**Txndc16 – Thioredoxin domain-containing 16 in Rattus norvegicus**

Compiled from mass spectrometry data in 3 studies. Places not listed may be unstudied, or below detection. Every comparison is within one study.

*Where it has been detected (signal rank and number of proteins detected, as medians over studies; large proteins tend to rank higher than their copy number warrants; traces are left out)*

  R28 cells	#2500 of 4200 (1 study)
  neurointermediate lobe of pituitary	#4300 of 7800 (1 study)
  cultured neuronal cells	#4300 of 6300 (1 study)